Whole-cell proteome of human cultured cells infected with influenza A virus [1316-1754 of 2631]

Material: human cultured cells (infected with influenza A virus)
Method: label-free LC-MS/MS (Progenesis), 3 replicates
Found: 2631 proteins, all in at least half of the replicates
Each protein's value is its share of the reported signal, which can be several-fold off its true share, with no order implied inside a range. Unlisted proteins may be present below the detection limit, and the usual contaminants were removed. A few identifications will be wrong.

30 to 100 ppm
AATF – Protein AATF [Q9NY61]
ABCE1 – ATP-binding cassette sub-family E member 1 [P61221]
ABCF1 – ATP-binding cassette sub-family F member 1 [Q8NE71]
ABCF2 – ATP-binding cassette sub-family F member 2 [Q9UG63]
ABHD12 – Lysophosphatidylserine lipase ABHD12 [Q8N2K0]
ACADM – Medium-chain specific acyl-CoA dehydrogenase, mitochondrial [P11310]
ACO1 – Cytoplasmic aconitate hydratase [P21399]
ACP1 – Low molecular weight phosphotyrosine protein phosphatase [P24666]
ACTL6A – Actin-like protein 6A [O96019]
ADRM1 – Proteasomal ubiquitin receptor ADRM1 [Q16186]
ADSS2 – Adenylosuccinate synthetase isozyme 2 [P30520]
AHCYL1 – S-adenosylhomocysteine hydrolase-like protein 1 [O43865]
AKR7A2 – Aflatoxin B1 aldehyde reductase member 2 [O43488]
ALDH9A1 – 4-trimethylaminobutyraldehyde dehydrogenase [P49189]
ALKBH5 – RNA demethylase ALKBH5 [Q6P6C2]
ANLN – Anillin [Q9NQW6]
ANXA3 – Annexin A3 [P12429]
ANXA7 – Annexin A7 [P20073]
AP1G1 – AP-1 complex subunit gamma-1 [O43747]
AP2S1 – AP-2 complex subunit sigma [P53680]
APOE – Apolipoprotein E [P02649]
AQR – RNA helicase aquarius [O60306]
ARPC3 – Actin-related protein 2/3 complex subunit 3 [O15145]
ATAD3A – ATPase family AAA domain-containing protein 3A [Q9NVI7]
ATL2 – Atlastin-2 [Q8NHH9]
ATP1B3 – Sodium/potassium-transporting ATPase subunit beta-3 [P54709]
AUP1 – Lipid droplet-regulating VLDL assembly factor AUP1 [Q9Y679]
B4GALT1/B4GALT5 – Beta-1,4-galactosyltransferase 1 [P15291]
BAG2 – BAG family molecular chaperone regulator 2 [O95816]
BAG6 – Large proline-rich protein BAG6 [P46379]
BCAT2 – Branched-chain-amino-acid aminotransferase, mitochondrial [O15382]
BCL2L13 – Bcl-2-like protein 13 [Q9BXK5]
BLVRA – Biliverdin reductase A [P53004]
BOLA2 – BolA-like protein 2 [Q9H3K6]
BUD31 – Protein BUD31 homolog [P41223]
CAD – Multifunctional protein CAD [P27708]
CARHSP1 – Calcium-regulated heat-stable protein 1 [Q9Y2V2]
CAT – Catalase [P04040]
CAVIN2 – Caveolae-associated protein 2 [O95810]
CCDC124 – Coiled-coil domain-containing protein 124 [Q96CT7]
CCDC51 – Mitochondrial potassium channel [Q96ER9]
CD55 – Complement decay-accelerating factor [P08174]
CD63 – CD63 antigen [P08962]
CDH2 – Cadherin-2 [P19022]
CDKN2AIPNL – CDKN2AIP N-terminal-like protein [Q96HQ2]
CEBPZ – CCAAT/enhancer-binding protein zeta [Q03701]
CENPV – Centromere protein V [Q7Z7K6]
CHERP – Calcium homeostasis endoplasmic reticulum protein [Q8IWX8]
CHP1 – Calcineurin B homologous protein 1 [Q99653]
CISD1 – CDGSH iron-sulfur domain-containing protein 1 [Q9NZ45]
CLPP – ATP-dependent Clp protease proteolytic subunit, mitochondrial [Q16740]
COA4 – Cytochrome c oxidase assembly factor 4 homolog, mitochondrial [Q9NYJ1]
COLGALT1 – Procollagen galactosyltransferase 1 [Q8NBJ5]
COPS2 – COP9 signalosome complex subunit 2 [P61201]
COPS5 – COP9 signalosome complex subunit 5 [Q92905]
COPS6 – COP9 signalosome complex subunit 6 [Q7L5N1]
COX20 – Cytochrome c oxidase assembly protein COX20, mitochondrial [Q5RI15]
COX6C – Cytochrome c oxidase subunit 6C [P09669]
COX7A2L – Cytochrome c oxidase subunit 7A2-like, mitochondrial [O14548]
CPSF1 – Cleavage and polyadenylation specificity factor subunit 1 [Q10570]
CPT1A – Carnitine O-palmitoyltransferase 1, liver isoform [P50416]
CRIP2 – Cysteine-rich protein 2 [P52943]
CRNKL1 – Crooked neck-like protein 1 [Q9BZJ0]
CTPS1 – CTP synthase 1 [P17812]
CTR9 – RNA polymerase-associated protein CTR9 homolog [Q6PD62]
CTSC – Dipeptidyl peptidase 1 [P53634]
CYRIB – CYFIP-related Rac1 interactor B [Q9NUQ9]
DCTN1 – Dynactin subunit 1 [Q14203]
DDRGK1 – DDRGK domain-containing protein 1 [Q96HY6]
DDX19A – ATP-dependent RNA helicase DDX19A [Q9NUU7]
DDX24 – ATP-dependent RNA helicase DDX24 [Q9GZR7]
DDX54 – ATP-dependent RNA helicase DDX54 [Q8TDD1]
DDX56 – Probable ATP-dependent RNA helicase DDX56 [Q9NY93]
DHCR7 – 7-dehydrocholesterol reductase [Q9UBM7]
DHRS7 – Dehydrogenase/reductase SDR family member 7 [Q9Y394]
DIDO1 – Death-inducer obliterator 1 [Q9BTC0]
DNAJC7 – DnaJ homolog subfamily C member 7 [Q99615]
DNM1 – Dynamin-1 [Q05193]
DNTTIP2 – Deoxynucleotidyltransferase terminal-interacting protein 2 [Q5QJE6]
DYNC1I2 – Cytoplasmic dynein 1 intermediate chain 2 [Q13409]
DYNC1LI1 – Cytoplasmic dynein 1 light intermediate chain 1 [Q9Y6G9]
DYNLL1 – Dynein light chain 1, cytoplasmic [P63167]
ECI2 – Enoyl-CoA delta isomerase 2 [O75521]
EDC4 – Enhancer of mRNA-decapping protein 4 [Q6P2E9]
EFHD2 – EF-hand domain-containing protein D2 [Q96C19]
EIF1AX – Eukaryotic translation initiation factor 1A, X-chromosomal [P47813]
EIF2A – Eukaryotic translation initiation factor 2A [Q9BY44]
EIF3G – Eukaryotic translation initiation factor 3 subunit G [O75821]
EIF3J – Eukaryotic translation initiation factor 3 subunit J [O75822]
EIF4B – Eukaryotic translation initiation factor 4B [P23588]
EIF4G2 – Eukaryotic translation initiation factor 4 gamma 2 [P78344]
EML4 – Echinoderm microtubule-associated protein-like 4 [Q9HC35]
EPB41L1 – Band 4.1-like protein 1 [Q9H4G0]
EPHB2 – Ephrin type-B receptor 2 [P29323]
ESF1 – ESF1 homolog [Q9H501]
EXOSC3 – Exosome complex component RRP40 [Q9NQT5]
FADS2 – Acyl-CoA 6-desaturase [O95864]
FAM50A – Protein FAM50A [Q14320]
FASTKD5 – FAST kinase domain-containing protein 5, mitochondrial [Q7L8L6]
FKBP8 – Peptidyl-prolyl cis-trans isomerase FKBP8 [Q14318]
GBA1 – Lysosomal acid glucosylceramidase [P04062]
GBF1 – Golgi-specific brefeldin A-resistance guanine nucleotide exchange factor 1 [Q92538]
GCLM – Glutamate--cysteine ligase regulatory subunit [P48507]
GEMIN5 – Gem-associated protein 5 [Q8TEQ6]
GFPT1 – Glutamine--fructose-6-phosphate aminotransferase [isomerizing] 1 [Q06210]
GIPC1/GIPC2 – PDZ domain-containing protein GIPC1 [O14908]
GLO1 – Lactoylglutathione lyase [Q04760]
GLOD4 – Glyoxalase domain-containing protein 4 [Q9HC38]
GLRX5 – Glutaredoxin-related protein 5, mitochondrial [Q86SX6]
GNAI2 – Guanine nucleotide-binding protein G(i) subunit alpha-2 [P04899]
GNPAT – Dihydroxyacetone phosphate acyltransferase [O15228]
GOLGA4 – Golgin subfamily A member 4 [Q13439]
GOLGA5 – Golgin subfamily A member 5 [Q8TBA6]
GOLT1B – Vesicle transport protein GOT1B [Q9Y3E0]
GORASP2 – Golgi reassembly-stacking protein 2 [Q9H8Y8]
GOSR1 – Golgi SNAP receptor complex member 1 [O95249]
GOSR2 – Golgi SNAP receptor complex member 2 [O14653]
GOT1 – Aspartate aminotransferase, cytoplasmic [P17174]
GSN – Gelsolin [P06396]
GTF2F1 – General transcription factor IIF subunit 1 [P35269]
GTF2F2 – General transcription factor IIF subunit 2 [P13984]
GTF3C4 – General transcription factor 3C polypeptide 4 [Q9UKN8]
GTPBP4 – GTP-binding protein 4 [Q9BZE4]
H1-10 – Histone H1.10 [Q92522]
HDHD5 – Haloacid dehalogenase-like hydrolase domain-containing 5 [Q9BXW7]
HSD17B11 – Estradiol 17-beta-dehydrogenase 11 [Q8NBQ5]
HSPA1L – Heat shock 70 kDa protein 1-like [P34931]
HSPA4L – Heat shock 70 kDa protein 4L [O95757]
HTRA2 – Serine protease HTRA2, mitochondrial [O43464]
IDE – Insulin-degrading enzyme [P14735]
IK – Protein Red [Q13123]
ILVBL – 2-hydroxyacyl-CoA lyase 2 [A1L0T0]
IPO4 – Importin-4 [Q8TEX9]
KNOP1 – Lysine-rich nucleolar protein 1 [Q1ED39]
KPNA3 – Importin subunit alpha-4 [O00505]
KPNA6 – Importin subunit alpha-7 [O60684]
LAMTOR3 – Ragulator complex protein LAMTOR3 [Q9UHA4]
LAS1L – Ribosomal biogenesis protein LAS1L [Q9Y4W2]
LBR – Delta(14)-sterol reductase LBR [Q14739]
LGALS3BP – Galectin-3-binding protein [Q08380]
LMO7 – LIM domain only protein 7 [Q8WWI1]
LPCAT1 – Lysophosphatidylcholine acyltransferase 1 [Q8NF37]
LRRC47 – Leucine-rich repeat-containing protein 47 [Q8N1G4]
LRRFIP1 – Leucine-rich repeat flightless-interacting protein 1 [Q32MZ4]
LYAR – Cell growth-regulating nucleolar protein [Q9NX58]
MAK16 – Protein MAK16 homolog [Q9BXY0]
MAP2K1 – Dual specificity mitogen-activated protein kinase kinase 1 [Q02750]
MBNL1 – Muscleblind-like protein 1 [Q9NR56]
MCTS1 – Malignant T-cell-amplified sequence 1 [Q9ULC4]
MCU – Calcium uniporter protein, mitochondrial [Q8NE86]
METAP1 – Methionine aminopeptidase 1 [P53582]
MFF – Mitochondrial fission factor [Q9GZY8]
MIX23 – Protein MIX23 [Q4VC31]
MPST – 3-mercaptopyruvate sulfurtransferase [P25325]
MRPL1 – Large ribosomal subunit protein uL1m [Q9BYD6]
MRPL11 – Large ribosomal subunit protein uL11m [Q9Y3B7]
MRPL19 – Large ribosomal subunit protein bL19m [P49406]
MRPL22 – Large ribosomal subunit protein uL22m [Q9NWU5]
MRPL28 – Large ribosomal subunit protein bL28m [Q13084]
MRPL39 – Large ribosomal subunit protein mL39 [Q9NYK5]
MRPL41 – Large ribosomal subunit protein mL41 [Q8IXM3]
MRPL45 – Large ribosomal subunit protein mL45 [Q9BRJ2]
MRPL46 – Large ribosomal subunit protein mL46 [Q9H2W6]
MRPS18B – Small ribosomal subunit protein mS40 [Q9Y676]
MRPS23 – Small ribosomal subunit protein mS23 [Q9Y3D9]
MRPS31 – Small ribosomal subunit protein mS31 [Q92665]
MRPS34 – Small ribosomal subunit protein mS34 [P82930]
MRPS35 – Small ribosomal subunit protein mS35 [P82673]
MTA2 – Metastasis-associated protein MTA2 [O94776]
MTHFD2 – Bifunctional methylenetetrahydrofolate dehydrogenase/cyclohydrolase, mitochondrial [P13995]
MYG1 – MYG1 exonuclease [Q9HB07]
MYH10 – Myosin-10 [P35580]
NAE1 – NEDD8-activating enzyme E1 regulatory subunit [Q13564]
NAP1L4 – Nucleosome assembly protein 1-like 4 [Q99733]
NAT10 – RNA cytidine acetyltransferase [Q9H0A0]
NDUFA12 – NADH dehydrogenase [ubiquinone] 1 alpha subcomplex subunit 12 [Q9UI09]
NDUFA2 – NADH dehydrogenase [ubiquinone] 1 alpha subcomplex subunit 2 [O43678]
NDUFA6 – NADH dehydrogenase [ubiquinone] 1 alpha subcomplex subunit 6 [P56556]
NDUFAF2 – NADH dehydrogenase [ubiquinone] 1 alpha subcomplex assembly factor 2 [Q8N183]
NDUFB1 – NADH dehydrogenase [ubiquinone] 1 beta subcomplex subunit 1 [O75438]
NDUFB11 – NADH dehydrogenase [ubiquinone] 1 beta subcomplex subunit 11, mitochondrial [Q9NX14]
NDUFB4 – NADH dehydrogenase [ubiquinone] 1 beta subcomplex subunit 4 [O95168]
NDUFS6 – NADH dehydrogenase [ubiquinone] iron-sulfur protein 6, mitochondrial [O75380]
NHERF2 – Na(+)/H(+) exchange regulatory cofactor NHE-RF2 [Q15599]
NIPSNAP2 – Protein NipSnap homolog 2 [O75323]
NME4 – Nucleoside diphosphate kinase, mitochondrial [O00746]
NMES1 – Normal mucosa of esophagus-specific gene 1 protein [Q9C002]
NNMT – Nicotinamide N-methyltransferase [P40261]
NOC2L – Nucleolar complex protein 2 homolog [Q9Y3T9]
NOL6 – Nucleolar protein 6 [Q9H6R4]
NOP9 – Nucleolar protein 9 [Q86U38]
NT5E – 5'-nucleotidase [P21589]
NUCB2 – Nucleobindin-2 [P80303]
NUDCD1 – NudC domain-containing protein 1 [Q96RS6]
NUDT5 – ADP-sugar pyrophosphatase [Q9UKK9]
NUP54 – Nucleoporin p54 [Q7Z3B4]
NUP58 – Nucleoporin p58/p45 [Q9BVL2]
NUP88 – Nuclear pore complex protein Nup88 [Q99567]
OCIAD2 – OCIA domain-containing protein 2 [Q56VL3]
OGFR – Opioid growth factor receptor [Q9NZT2]
PAF1 – RNA polymerase II-associated factor 1 homolog [Q8N7H5]
PALLD – Palladin [Q8WX93]
PC – Pyruvate carboxylase, mitochondrial [P11498]
PCBP3 – Poly(rC)-binding protein 3 [P57721]
PCNP – PEST proteolytic signal-containing nuclear protein [Q8WW12]
PDCD5 – Programmed cell death protein 5 [O14737]
PDLIM5 – PDZ and LIM domain protein 5 [Q96HC4]
PDXK – Pyridoxal kinase [O00764]
PFDN5 – Prefoldin subunit 5 [Q99471]
PFN2 – Profilin-2 [P35080]
PHF6 – PHD finger protein 6 [Q8IWS0]
PLAA – Phospholipase A-2-activating protein [Q9Y263]
PLIN2 – Perilipin-2 [Q99541]
PLOD1 – Procollagen-lysine,2-oxoglutarate 5-dioxygenase 1 [Q02809]
PLOD3 – Multifunctional procollagen lysine hydroxylase and glycosyltransferase LH3 [O60568]
PMPCB – Mitochondrial-processing peptidase subunit beta [O75439]
PPIE – Peptidyl-prolyl cis-trans isomerase E [Q9UNP9]
PPIG – Peptidyl-prolyl cis-trans isomerase G [Q13427]
PPIH – Peptidyl-prolyl cis-trans isomerase H [O43447]
PPP1CA – Serine/threonine-protein phosphatase PP1-alpha catalytic subunit [P62136]
PPP1CC – Serine/threonine-protein phosphatase PP1-gamma catalytic subunit [P36873]
PPP4R2 – Serine/threonine-protein phosphatase 4 regulatory subunit 2 [Q9NY27]
PQBP1 – Polyglutamine-binding protein 1 [O60828]
PRKAR2A – cAMP-dependent protein kinase type II-alpha regulatory subunit [P13861]
PRKCA – Protein kinase C alpha type [P17252]
PROCR – Endothelial protein C receptor [Q9UNN8]
PRPF31 – U4/U6 small nuclear ribonucleoprotein Prp31 [Q8WWY3]
PSMB7 – Proteasome subunit beta type-7 [Q99436]
PTCD3 – Small ribosomal subunit protein mS39 [Q96EY7]
PTPA – Serine/threonine-protein phosphatase 2A activator [Q15257]
PVR – Poliovirus receptor [P15151]
PWP1 – Periodic tryptophan protein 1 homolog [Q13610]
PWP2 – Periodic tryptophan protein 2 homolog [Q15269]
PYCR1 – Pyrroline-5-carboxylate reductase 1, mitochondrial [P32322]
QKI – KH domain-containing RNA-binding protein QKI [Q96PU8]
RAB11FIP1 – Rab11 family-interacting protein 1 [Q6WKZ4]
RAB34 – Ras-related protein Rab-34 [Q9BZG1]
RAE1 – mRNA export factor RAE1 [P78406]
RAI14 – Ankycorbin [Q9P0K7]
RAVER1 – Ribonucleoprotein PTB-binding 1 [Q8IY67]
RDH11 – Retinol dehydrogenase 11 [Q8TC12]
RER1 – Protein RER1 [O15258]
RETREG3 – Reticulophagy regulator 3 [Q86VR2]
RHOC – Rho-related GTP-binding protein RhoC [P08134]
RNF213 – E3 ubiquitin-protein ligase RNF213 [Q63HN8]
RNPEP – Aminopeptidase B [Q9H4A4]
RO60 – RNA-binding protein RO60 [P10155]
RPL26 – Large ribosomal subunit protein uL24 [P61254]
RPRD2 – Regulation of nuclear pre-mRNA domain-containing protein 2 [Q5VT52]
RPS27L – Ribosomal protein eS27-like [Q71UM5]
RRAS – Ras-related protein R-Ras [P10301]
RRM1 – Ribonucleoside-diphosphate reductase large subunit [P23921]
RRP1B – Ribosomal RNA processing protein 1 homolog B [Q14684]
RRP9 – U3 small nucleolar RNA-interacting protein 2 [O43818]
RRS1 – Ribosome biogenesis regulatory protein homolog [Q15050]
SARS1 – Serine--tRNA ligase, cytoplasmic [P49591]
SCCPDH – Saccharopine dehydrogenase-like oxidoreductase [Q8NBX0]
SCRIB – Protein scribble homolog [Q14160]
SEC11A – Signal peptidase complex catalytic subunit SEC11A [P67812]
SEC23A – Protein transport protein Sec23A [Q15436]
SEC23IP – SEC23-interacting protein [Q9Y6Y8]
SEC24C – Protein transport protein Sec24C [P53992]
SEC31A – Protein transport protein Sec31A [O94979]
SEC61A1 – Protein transport protein Sec61 subunit alpha isoform 1 [P61619]
SEL1L – Protein sel-1 homolog 1 [Q9UBV2]
SELENOF – Selenoprotein F [O60613]
SEPTIN11 – Septin-11 [Q9NVA2]
SFXN3 – Sideroflexin-3 [Q9BWM7]
SGTA – Small glutamine-rich tetratricopeptide repeat-containing protein alpha [O43765]
SLC25A22 – Mitochondrial glutamate carrier 1 [Q9H936]
SMARCC2 – SWI/SNF complex subunit SMARCC2 [Q8TAQ2]
SMC3 – Structural maintenance of chromosomes protein 3 [Q9UQE7]
SMC4 – Structural maintenance of chromosomes protein 4 [Q9NTJ3]
SMNDC1 – Survival of motor neuron-related-splicing factor 30 [O75940]
SMS – Spermine synthase [P52788]
SNRNP40 – U5 small nuclear ribonucleoprotein 40 kDa protein [Q96DI7]
SNRPB2 – U2 small nuclear ribonucleoprotein B'' [P08579]
SPAG9 – C-Jun-amino-terminal kinase-interacting protein 4 [O60271]
SPINT2 – Kunitz-type protease inhibitor 2 [O43291]
SPRYD4 – SPRY domain-containing protein 4 [Q8WW59]
SRC – Proto-oncogene tyrosine-protein kinase Src [P12931]
SRM – Spermidine synthase [P19623]
SRP19 – Signal recognition particle 19 kDa protein [P09132]
SRP54 – Signal recognition particle subunit SRP54 [P61011]
SRSF5 – Serine/arginine-rich splicing factor 5 [Q13243]
STAG2 – Cohesin subunit SA-2 [Q8N3U4]
STIM1 – Stromal interaction molecule 1 [Q13586]
STMN1 – Stathmin [P16949]
STT3A – Dolichyl-diphosphooligosaccharide--protein glycosyltransferase subunit STT3A [P46977]
SUPT6H – Transcription elongation factor SPT6 [Q7KZ85]
SYMPK – Symplekin [Q92797]
SYNJ2BP – Synaptojanin-2-binding protein [P57105]
TAP1 – Antigen peptide transporter 1 [Q03518]
TCEA1 – Transcription elongation factor A protein 1 [P23193]
TERF2IP – Telomeric repeat-binding factor 2-interacting protein 1 [Q9NYB0]
TFB2M – Dimethyladenosine transferase 2, mitochondrial [Q9H5Q4]
THOC6 – THO complex subunit 6 [Q86W42]
TIMM44 – Mitochondrial import inner membrane translocase subunit TIM44 [O43615]
TM9SF4 – Transmembrane 9 superfamily member 4 [Q92544]
TMED9 – Transmembrane emp24 domain-containing protein 9 [Q9BVK6]
TMEM70 – Transmembrane protein 70, mitochondrial [Q9BUB7]
TNPO3 – Transportin-3 [Q9Y5L0]
TOP2A – DNA topoisomerase 2-alpha [P11388]
TOR1B – Torsin-1B [O14657]
TP53I3 – Quinone oxidoreductase PIG3 [Q53FA7]
TPBG – Trophoblast glycoprotein [Q13641]
TPP1 – Tripeptidyl-peptidase 1 [O14773]
TRAM1 – Translocating chain-associated membrane protein 1 [Q15629]
TRMT112 – Multifunctional methyltransferase subunit TRM112-like protein [Q9UI30]
TRMT6 – tRNA (adenine(58)-N(1))-methyltransferase non-catalytic subunit TRM6 [Q9UJA5]
TRNT1 – CCA tRNA nucleotidyltransferase 1, mitochondrial [Q96Q11]
TSN – Translin [Q15631]
TSPAN6 – Tetraspanin-6 [O43657]
TSSC4 – U5 small nuclear ribonucleoprotein TSSC4 [Q9Y5U2]
TUT1 – Speckle targeted PIP5K1A-regulated poly(A) polymerase [Q9H6E5]
TXN2 – Thioredoxin, mitochondrial [Q99757]
UBAP2L – Ubiquitin-associated protein 2-like [Q14157]
UGP2 – UTP--glucose-1-phosphate uridylyltransferase [Q16851]
UQCR10 – Cytochrome b-c1 complex subunit 9 [Q9UDW1]
UQCRQ – Cytochrome b-c1 complex subunit 8 [O14949]
UTP4 – U3 small nucleolar RNA-associated protein 4 homolog [Q969X6]
VAPB – Vesicle-associated membrane protein-associated protein B/C [O95292]
VASP – Vasodilator-stimulated phosphoprotein [P50552]
VMP1 – Vacuole membrane protein 1 [Q96GC9]
VPS26A – Vacuolar protein sorting-associated protein 26A [O75436]
VTI1B – Vesicle transport through interaction with t-SNAREs homolog 1B [Q9UEU0]
WARS1 – Tryptophan--tRNA ligase, cytoplasmic [P23381]
WBP11 – WW domain-binding protein 11 [Q9Y2W2]
WDR3 – WD repeat-containing protein 3 [Q9UNX4]
WDR36 – WD repeat-containing protein 36 [Q8NI36]
WDR74 – WD repeat-containing protein 74 [Q6RFH5]
WDR75 – WD repeat-containing protein 75 [Q8IWA0]
WDR82 – WD repeat-containing protein 82 [Q6UXN9]
WTAP – Pre-mRNA-splicing regulator WTAP [Q15007]
XAB2 – Pre-mRNA-splicing factor SYF1 [Q9HCS7]
YBX3 – Y-box-binding protein 3 [P16989]
YTHDC1 – YTH domain-containing protein 1 [Q96MU7]
ZC3H18 – Zinc finger CCCH domain-containing protein 18 [Q86VM9]
ZFPL1 – Zinc finger protein-like 1 [O95159]

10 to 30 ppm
ACADSB – Short/branched chain specific acyl-CoA dehydrogenase, mitochondrial [P45954]
ACSL4 – Long-chain-fatty-acid--CoA ligase 4 [O60488]
ADAM9 – Disintegrin and metalloproteinase domain-containing protein 9 [Q13443]
ADGRE5 – Adhesion G protein-coupled receptor E5 [P48960]
ADNP – Activity-dependent neuroprotector homeobox protein [Q9H2P0]
ARFGAP1 – ADP-ribosylation factor GTPase-activating protein 1 [Q8N6T3]
ARHGAP1 – Rho GTPase-activating protein 1 [Q07960]
ASNS – Asparagine synthetase [glutamine-hydrolyzing] [P08243]
ATP6V1E1 – V-type proton ATPase subunit E 1 [P36543]
BAX – Apoptosis regulator BAX [Q07812]
BZW1 – eIF5-mimic protein 2 [Q7L1Q6]
CDK5RAP3 – CDK5 regulatory subunit-associated protein 3 [Q96JB5]
CHMP4B – Charged multivesicular body protein 4b [Q9H444]
CIAPIN1 – Anamorsin [Q6FI81]
CNDP2 – Cytosolic non-specific dipeptidase [Q96KP4]
COASY – Bifunctional coenzyme A synthase [Q13057]
CPT2 – Carnitine O-palmitoyltransferase 2, mitochondrial [P23786]
CTSA – Lysosomal protective protein [P10619]
CUL1 – Cullin-1 [Q13616]
CYSTM1 – Cysteine-rich and transmembrane domain-containing protein 1 [Q9H1C7]
DCAF13 – DDB1- and CUL4-associated factor 13 [Q9NV06]
DCPS – m7GpppX diphosphatase [Q96C86]
DDX47 – Probable ATP-dependent RNA helicase DDX47 [Q9H0S4]
DNAJC5 – DnaJ homolog subfamily C member 5 [Q9H3Z4]
ERMP1 – Endoplasmic reticulum metallopeptidase 1 [Q7Z2K6]
FKBP9 – Peptidyl-prolyl cis-trans isomerase FKBP9 [O95302]
GEMIN4/RTTN – Gem-associated protein 4 [P57678]
GGT3P – Putative glutathione hydrolase 3 proenzyme [A6NGU5]
GNPDA1 – Glucosamine-6-phosphate deaminase 1 [P46926]
GTF2E1 – General transcription factor IIE subunit 1 [P29083]
HIP1 – Huntingtin-interacting protein 1 [O00291]
HKDC1 – Hexokinase HKDC1 [Q2TB90]
HNRNPLL – Heterogeneous nuclear ribonucleoprotein L-like [Q8WVV9]
HP1BP3 – Heterochromatin protein 1-binding protein 3 [Q5SSJ5]
HSPA14 – Heat shock 70 kDa protein 14 [Q0VDF9]
ISOC2 – Isochorismatase domain-containing protein 2 [Q96AB3]
JPT2 – Jupiter microtubule associated homolog 2 [Q9H910]
LAMTOR1 – Ragulator complex protein LAMTOR1 [Q6IAA8]
LIG1 – DNA ligase 1 [P18858]
LRPAP1 – Alpha-2-macroglobulin receptor-associated protein [P30533]
MICU1 – Calcium uptake protein 1, mitochondrial [Q9BPX6]
MRPL14 – Large ribosomal subunit protein uL14m [Q6P1L8]
MRPL21 – Large ribosomal subunit protein bL21m [Q7Z2W9]
MRPL32 – Large ribosomal subunit protein bL32m [Q9BYC8]
MRPL48 – Large ribosomal subunit protein mL48 [Q96GC5]
MRPL50 – Large ribosomal subunit protein mL50 [Q8N5N7]
MRPS9 – Small ribosomal subunit protein uS9m [P82933]
MYCBP – c-Myc-binding protein [Q99417]
NAA10 – N-alpha-acetyltransferase 10 [P41227]
NCBP2 – Nuclear cap-binding protein subunit 2 [P52298]
NDUFC2 – NADH dehydrogenase [ubiquinone] 1 subunit C2 [O95298]
NDUFS5 – NADH dehydrogenase [ubiquinone] iron-sulfur protein 5 [O43920]
NDUFV3 – NADH dehydrogenase [ubiquinone] flavoprotein 3, mitochondrial [P56181]
NFS1 – Cysteine desulfurase [Q9Y697]
NIFK – MKI67 FHA domain-interacting nucleolar phosphoprotein [Q9BYG3]
NLE1 – Notchless protein homolog 1 [Q9NVX2]
OXA1L – Mitochondrial inner membrane protein OXA1L [Q15070]
PDCD11 – Protein RRP5 homolog [Q14690]
PDS5A – Sister chromatid cohesion protein PDS5 homolog A [Q29RF7]
PDXDC1 – Pyridoxal-dependent decarboxylase domain-containing protein 1 [Q6P996]
PHYH – Phytanoyl-CoA dioxygenase, peroxisomal [O14832]
PODXL – Podocalyxin [O00592]
POLR1C – DNA-directed RNA polymerases I and III subunit RPAC1 [O15160]
PPID – Peptidyl-prolyl cis-trans isomerase D [Q08752]
PPME1 – Protein phosphatase methylesterase 1 [Q9Y570]
PPP1R10 – Serine/threonine-protein phosphatase 1 regulatory subunit 10 [Q96QC0]
PPP1R8 – Nuclear inhibitor of protein phosphatase 1 [Q12972]
PPP4R3A – Serine/threonine-protein phosphatase 4 regulatory subunit 3A [Q6IN85]
PREB – Guanine nucleotide-exchange factor SEC12 [Q9HCU5]
PRKAR1A – cAMP-dependent protein kinase type I-alpha regulatory subunit [P10644]
PRMT5 – Protein arginine N-methyltransferase 5 [O14744]
PRRC2C – Protein PRRC2C [Q9Y520]
PSMD9 – 26S proteasome non-ATPase regulatory subunit 9 [O00233]
PYCR2 – Pyrroline-5-carboxylate reductase 2 [Q96C36]
RALA – Ras-related protein Ral-A [P11233]
RBM10 – RNA-binding protein 10 [P98175]
RRP1 – Ribosomal RNA processing protein 1 homolog A [P56182]
S100A16 – Protein S100-A16 [Q96FQ6]
SCO1 – Protein SCO1 homolog, mitochondrial [O75880]
SLC16A1 – Monocarboxylate transporter 1 [P53985]
SMAD9 – Mothers against decapentaplegic homolog 9 [O15198]
SNAP23 – Synaptosomal-associated protein 23 [O00161]
SNW1 – SNW domain-containing protein 1 [Q13573]
SNX6 – Sorting nexin-6 [Q9UNH7]
SOAT1 – Sterol O-acyltransferase 1 [P35610]
TMED5 – Transmembrane emp24 domain-containing protein 5 [Q9Y3A6]
TMX2 – Thioredoxin-related transmembrane protein 2 [Q9Y320]
TNFAIP2 – Tumor necrosis factor alpha-induced protein 2 [Q03169]
TOMM5 – Mitochondrial import receptor subunit TOM5 homolog [Q8N4H5]
TOP2B – DNA topoisomerase 2-beta [Q02880]
TOR1A – Torsin-1A [O14656]
TOX4 – TOX high mobility group box family member 4 [O94842]
TRIM16 – Tripartite motif-containing protein 16 [O95361]
TUBB6 – Tubulin beta-6 chain [Q9BUF5]
UBLCP1 – Ubiquitin-like domain-containing CTD phosphatase 1 [Q8WVY7]
UTP18 – U3 small nucleolar RNA-associated protein 18 homolog [Q9Y5J1]
VBP1 – Prefoldin subunit 3 [P61758]
XPO7 – Exportin-7 [Q9UIA9]
YIPF5 – Protein YIPF5 [Q969M3]
YME1L1 – ATP-dependent zinc metalloprotease YME1L1 [Q96TA2]